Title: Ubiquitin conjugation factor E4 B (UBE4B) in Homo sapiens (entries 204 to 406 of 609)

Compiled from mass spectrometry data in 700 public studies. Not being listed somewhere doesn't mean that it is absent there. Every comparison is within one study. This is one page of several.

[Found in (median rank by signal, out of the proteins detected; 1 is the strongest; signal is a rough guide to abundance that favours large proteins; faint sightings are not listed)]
  THP-1 macrophages [no. 2500 of 5500 (4 studies, 1700 to 3700)]
  SK-N-BE(2) cells (Homo sapiens with Human alphaherpesvirus 3) [no. 2600 of 5600 (1 study)]
  retinal pigment epithelium [no. 2900 of 7100 (1 study)]
  differentiated neural progenitor cells [no. 2600 of 5900 (1 study)]
  LUHMES cells [no. 2400 of 4700 (2 studies, 2200 to 2500)]
  HCT-15 cells [no. 2500 of 5400 (1 study)]
  neural stem cells [no. 3200 of 8400 (2 studies, 3000 to 3300)]
  MNT-1 cells [no. 2600 of 5800 (2 studies, 1500 to 3700)]
  AC16 cells [no. 2800 of 6500 (2 studies)]
  SNU-C5 cells (Homo sapiens with Escherichia coli) [no. 3300 of 9100 (1 study)]
  MCF10A cells [no. 3000 of 7300 (4 studies, 680 to 4500)]
  WaGa cells (Homo sapiens with Merkel cell polyomavirus) [no. 2200 of 4200 (1 study)]
  skin fibroblasts [no. 2300 of 4400 (3 studies, 1100 to 5000)]
  HL-60 cells [no. 2600 of 5700 (3 studies, 1200 to 2900)]
  prostate cancer cells [no. 3400 of 9600 (1 study)]
  HFF-1 cells [no. 3000 of 7200 (2 studies, 2400 to 3600)]
  SK-OV-3 cells [no. 2500 of 4900 (2 studies, 2400 to 2500)]
  HEK293T cells [no. 2800 of 6300 (28 studies, middle half 2200 to 3200)]
  MM.1S cells [no. 2800 of 6400 (6 studies, 2000 to 4200)]
  SU-DIPGXIII cells [no. 1800 of 2600 (1 study)]
  HFF-1 cells (Homo sapiens with Human betaherpesvirus 5) [no. 2500 of 5100 (1 study)]
  bladder cancer cell lines [no. 2500 of 4900 (1 study)]
  HEK293 cells [no. 3000 of 7100 (30 studies, middle half 2400 to 3600)]
  endothelial cells [no. 2400 of 4300 (1 study)]
  SNU-C5 cells [no. 3200 of 8000 (1 study)]
  THP-1 cells [no. 2800 of 5900 (10 studies, middle half 2100 to 3800)]
  NCI-H2030 cells [no. 2700 of 5600 (2 studies, 2200 to 3100)]
  PC-3 cells [no. 2900 of 6600 (8 studies, middle half 2600 to 3500)]
  skin organoid epidermis [no. 3000 of 7100 (1 study)]
  KG-1a cells [no. 2800 of 6000 (1 study)]
  liver sinusoidal endothelial cells [no. 3000 of 6800 (1 study)]
  hESC-derived organoids [no. 3100 of 7200 (1 study)]
  SW620 cells [no. 3000 of 6800 (3 studies, 3000 to 3500)]
  TIG-3 cells [no. 3000 of 6700 (1 study)]
  SW480 cells [no. 3100 of 6900 (7 studies, 1800 to 3800)]
  OCI-AML5 cells [no. 2800 of 5900 (1 study)]
  pluripotent stem cells [no. 2800 of 5600 (1 study)]
  SK-MEL-239 cells [no. 2500 of 4700 (1 study)]
  HepG2 cells [no. 3200 of 7700 (13 studies, middle half 2700 to 4000)]
  urothelial cells [no. 3200 of 7500 (1 study)]
  MM6 cells [no. 2800 of 5900 (1 study)]
  CaOV3 cells [no. 2600 of 5000 (1 study)]
  iPSC-derived astrocytes [no. 3100 of 6900 (2 studies, 2300 to 3800)]
  brain microvascular endothelial cells [no. 2600 of 4900 (5 studies, 2400 to 3900)]
  lymphoma cell lines [no. 3500 of 9100 (1 study)]
  BLM cells [no. 3300 of 7700 (1 study)]
  urothelial cells (Homo sapiens with BK polyomavirus) [no. 3200 of 7500 (1 study)]
  Mono-Mac-6 cells [no. 2900 of 6000 (1 study)]
  KM12 cells [no. 2400 of 4300 (1 study)]
  SK-MEL-2 cells [no. 3000 of 6600 (1 study)]
  kidney endothelial cells [no. 3400 of 8500 (1 study)]
  cholangiocytes [no. 3200 of 7500 (1 study)]
  THP-1 cells (Homo sapiens with Semliki Forest virus) [no. 2600 of 4900 (1 study)]
  sperm [no. 3100 of 6800 (2 studies, 2200 to 3900)]
  iPSC-derived endothelial cells [no. 3100 of 6700 (1 study)]
  22Rv1 cells [no. 3000 of 6300 (4 studies, 1500 to 3800)]
  MOLM-13 cells [no. 2600 of 4800 (4 studies, 1600 to 3200)]
  dermal fibroblasts [no. 2900 of 5800 (7 studies, 510 to 3800)]
  iPSC-derived cardiomyocytes [no. 3000 of 6400 (4 studies, 2000 to 3700)]
  EOL-1 cells [no. 2900 of 5900 (1 study)]
  ovarian tumor [no. 3200 of 7300 (3 studies, 2800 to 5600)]
  lung endothelial cells [no. 3500 of 8500 (1 study)]
  OCI-AML3 cells [no. 2700 of 5100 (2 studies, 2500 to 2900)]
  BT-474 cells [no. 2900 of 5800 (4 studies, 1900 to 3700)]
  endothelial colony forming cells [no. 3500 of 8300 (1 study)]
  Flp-In 293 cells [no. 3300 of 7700 (1 study)]
  COR-L24 cells [no. 3500 of 8500 (1 study)]
  brain endothelial cells [no. 3500 of 8500 (1 study)]
  cerebral organoids [no. 3200 of 7200 (4 studies, 2800 to 3900)]
  ML-2 cells [no. 2900 of 5800 (1 study)]
  MelJuSo cells [no. 3100 of 6700 (1 study)]
  medulloblastoma [no. 3400 of 7700 (2 studies, 2900 to 3800)]
  GP2d cells [no. 3000 of 6200 (1 study)]
  A375R cells [no. 2900 of 5600 (1 study)]
  iPSC-derived myoblasts [no. 2900 of 5700 (1 study)]
  A549 cells [no. 3200 of 6900 (21 studies, middle half 3000 to 3700)]
  SD-1 cells [no. 2900 of 5700 (1 study)]
  iPSC-derived midbrain progenitor cells [no. 3200 of 6700 (1 study)]
  LNCaP cells [no. 3100 of 6300 (5 studies, 2100 to 3900)]
  cardiac endothelial cells [no. 3600 of 8400 (1 study)]
  aortic endothelial cells [no. 3600 of 8600 (1 study)]
  MIA PaCa-2 cells [no. 3100 of 6500 (6 studies, 1900 to 4500)]
  testis [no. 3000 of 5700 (1 study)]
  blood outgrowth endothelial cells [no. 3600 of 8300 (1 study)]
  A549 cells (Homo sapiens with Influenza B virus) [no. 2800 of 5300 (1 study)]
  iPSC-derived macrophages [no. 3700 of 9100 (1 study)]
  A549-ACE2 cells (Homo sapiens with Severe acute respiratory syndrome coronavirus 2) [no. 3000 of 5700 (3 studies, 2200 to 3300)]
  lung tumor [no. 3200 of 6800 (2 studies, 2000 to 4500)]
  VCaP cells [no. 3100 of 6300 (2 studies, 2900 to 3300)]
  fibroblasts (Homo sapiens with Human betaherpesvirus 5) [no. 3300 of 6900 (1 study)]
  ME-1 cells [no. 3000 of 5800 (1 study)]
  colon organoids [no. 2900 of 5400 (2 studies, 1800 to 4000)]
  A549-ACE2 cells [no. 3000 of 5700 (3 studies, 2300 to 3200)]
  Ramos cells [no. 3200 of 6700 (2 studies, 2600 to 3900)]
  KM12SM cells [no. 3200 of 6700 (1 study)]
  liver endothelial cells [no. 3700 of 8400 (1 study)]
  RPE1 cells [no. 2800 of 5100 (2 studies, 2600 to 3100)]
  melanoma [no. 3400 of 7400 (2 studies, 2800 to 4100)]
  dermal lymphatic endothelial cells [no. 2700 of 4600 (1 study)]
  PSN1 cells [no. 3800 of 8900 (1 study)]
  coronary artery smooth muscle cells [no. 2500 of 4000 (1 study)]
  esophagus [no. 3100 of 6000 (1 study)]
  SIG-M5 cells [no. 3100 of 5800 (1 study)]
  enteroids [no. 3200 of 6300 (1 study)]
  A549 cells (Homo sapiens with Human adenovirus C serotype 5) [no. 3000 of 5600 (1 study)]
  DU145 cells [no. 3200 of 6200 (2 studies, 2700 to 3700)]
  JHOC-5 cells [no. 3400 of 6900 (2 studies, 2600 to 4200)]
  skin [no. 2900 of 5000 (2 studies, 2700 to 3000)]
  colon cancer cells [no. 3200 of 6100 (1 study)]
  A431 cells [no. 3600 of 8000 (2 studies, 3400 to 3900)]
  synovial fibroblasts [no. 3200 of 6000 (1 study)]
  MUTZ-3 cells [no. 2600 of 4200 (1 study)]
  gastric cancer cell lines [no. 3600 of 7500 (1 study)]
  NCI-H1975 cells [no. 3700 of 7900 (1 study)]
  NB4 cells [no. 3200 of 6000 (1 study)]
  lung microvascular endothelial cells [no. 2800 of 4600 (1 study)]
  OCI-AML2 cells [no. 3200 of 6100 (1 study)]
  bronchial epithelial cells [no. 3100 of 5500 (1 study)]
  ovarian clear cell carcinoma cells [no. 3200 of 6100 (1 study)]
  PL-21 cells [no. 3100 of 5700 (1 study)]
  keratinocytes [no. 2900 of 4900 (1 study)]
  bronchial epithelial cells (Homo sapiens with Severe acute respiratory syndrome-related coronavirus) [no. 3100 of 5400 (1 study)]
  LP-1 cells [no. 3800 of 8100 (1 study)]
  U251 cells [no. 3400 of 6600 (2 studies, 2800 to 3900)]
  aortic smooth muscle cells [no. 3000 of 5300 (1 study)]
  HEK293T cells (Homo sapiens with Severe acute respiratory syndrome coronavirus 2) [no. 3000 of 5200 (1 study)]
  H460 cells [no. 3400 of 6500 (1 study)]
  pericytes [no. 3400 of 6500 (1 study)]
  monocytes [no. 2600 of 3900 (1 study)]
  H4 cells [no. 3000 of 5100 (1 study)]
  LX-2 cells [no. 3600 of 7300 (2 studies, 3500 to 3700)]
  IMR-90 cells [no. 3600 of 7500 (1 study)]
  CD34+ hematopoietic stem/progenitor cells [no. 3500 of 7000 (1 study)]
  HBEC3-KT cells [no. 2900 of 4600 (1 study)]
  bone marrow mesenchymal stromal cells [no. 3200 of 5800 (1 study)]
  EA.hy926 cells [no. 3700 of 7900 (2 studies, 3000 to 4500)]
  Ishikawa cells [no. 3500 of 6800 (1 study)]
  KM12C cells [no. 3500 of 6800 (1 study)]
  colorectal tumor [no. 3800 of 8000 (2 studies, 3700 to 3900)]
  medulloblastoma tumor [no. 3800 of 8300 (1 study)]
  NCI-H292 cells [no. 3300 of 6000 (1 study)]
  BT-20 cells [no. 3800 of 8100 (1 study)]
  neural progenitor cells [no. 3600 of 7300 (3 studies, 3000 to 5100)]
  T cells [no. 2800 of 4400 (1 study)]
  LS174T cells [no. 2900 of 4700 (2 studies, 2400 to 3400)]
  Caco-2 cells (Homo sapiens with Severe acute respiratory syndrome coronavirus 2) [no. 3400 of 6300 (2 studies, 2700 to 4000)]
  HEK293 Flp-In cells [no. 3900 of 8400 (1 study)]
  A549 cells (Homo sapiens with Influenza A virus) [no. 3900 of 8600 (3 studies, 2600 to 4200)]
  ES-2 cells [no. 3000 of 4800 (1 study)]
  bronchial epithelial cells (Homo sapiens with Severe acute respiratory syndrome coronavirus 2) [no. 3100 of 5400 (1 study)]
  A549-ACE2 cells (Homo sapiens with Severe acute respiratory syndrome-related coronavirus) [no. 3200 of 5700 (1 study)]
  prefrontal cortex [no. 3900 of 8500 (1 study)]
  tumor [no. 3400 of 6200 (1 study)]
  U-87 MG cells [no. 3800 of 7900 (2 studies, 2700 to 4900)]
  right atrium [no. 3100 of 5200 (2 studies, 2900 to 3300)]
  left ventricle [no. 3400 of 6200 (3 studies, 3000 to 3600)]
  interventricular septum [no. 3200 of 5400 (1 study)]
  PLB-985 cells [no. 3300 of 5900 (1 study)]
  Kasumi-1 cells [no. 3300 of 5900 (1 study)]
  peripheral blood mononuclear cells [no. 3400 of 6300 (3 studies, 2700 to 4500)]
  MEG-01 cells [no. 3700 of 7300 (2 studies, 3500 to 3900)]
  RS4;11 cells [no. 3300 of 5800 (1 study)]
  liver [no. 3500 of 6600 (2 studies, 3400 to 3600)]
  AC16 cells (Homo sapiens with Severe acute respiratory syndrome coronavirus 2) [no. 2900 of 4400 (1 study)]
  Calu-3 cells (Homo sapiens with Severe acute respiratory syndrome coronavirus 2) [no. 3800 of 7400 (3 studies, 2700 to 4100)]
  monocyte-derived macrophages [no. 3400 of 5800 (2 studies, 3100 to 3600)]
  SU.86.86 cells [no. 3900 of 7900 (1 study)]
  WM239A cells [no. 3700 of 7200 (1 study)]
  MV4-11 cells [no. 3700 of 7000 (4 studies, 3200 to 4400)]
  OVSAHO cells [no. 3100 of 5000 (1 study)]
  colorectal cancer organoids [no. 3500 of 6300 (2 studies, 2700 to 4400)]
  Flp-In T-REx 293 cells [no. 4100 of 8300 (1 study)]
  T-REx-293 cells [no. 3700 of 7100 (2 studies, 3400 to 4100)]
  iPSC-derived dopaminergic neurons [no. 4200 of 8800 (1 study)]
  cortical organoids [no. 3100 of 4900 (3 studies, 2300 to 3200)]
  HUVEC [no. 3600 of 6500 (5 studies, 2500 to 3800)]
  HEL cells [no. 3300 of 5500 (1 study)]
  telencephalic organoids [no. 3500 of 5900 (1 study)]
  H441 cells [no. 4000 of 7700 (2 studies, 3800 to 4100)]
  A1847 cells [no. 3000 of 4400 (1 study)]
  pericytes (Homo sapiens with Human immunodeficiency virus 1 with Severe acute respiratory syndrome coronavirus 2) [no. 3600 of 6500 (1 study)]
  AML cells [no. 3600 of 6200 (2 studies, 2900 to 4200)]
  hepatic stellate cells [no. 3600 of 6400 (1 study)]
  SK-MEL-147 cells [no. 4100 of 8000 (1 study)]
  SW1463 cells [no. 4200 of 8600 (1 study)]
  breast tumor [no. 3500 of 5800 (2 studies, 3400 to 3600)]
  dental pulp stem cells [no. 3000 of 4400 (1 study)]
  iPSC-derived cardiomyocyte differentiation culture [no. 3000 of 4400 (1 study)]
  pericytes (Homo sapiens with Severe acute respiratory syndrome coronavirus 2) [no. 3700 of 6500 (1 study)]
  leukemic stem/progenitor cells [no. 4100 of 7800 (1 study)]
  N/TERT keratinocytes [no. 3200 of 4700 (1 study)]
  LPS141 cells [no. 3800 of 6600 (1 study)]
  left atrium [no. 3400 of 5300 (1 study)]
  double-positive cells [no. 3500 of 5800 (1 study)]
  pancreatic tumor [no. 4200 of 8200 (2 studies, 3900 to 4600)]
  temporal cortex [no. 3400 of 5300 (1 study)]
  jejunal enteroids [no. 3800 of 6700 (1 study)]
  DKFZ-BT40 cells [no. 3500 of 5600 (1 study)]
  mobilized peripheral blood CD34+ cells [no. 4300 of 8300 (1 study)]
  iPSC-derived microglia [no. 3900 of 6700 (2 studies, 3600 to 4100)]
  valve interstitial cells [no. 4100 of 7600 (1 study)]
  LS1034 cells [no. 4200 of 7900 (1 study)]
  metastatic pancreatic ductal adenocarcinoma tumor [no. 4000 of 7000 (1 study)]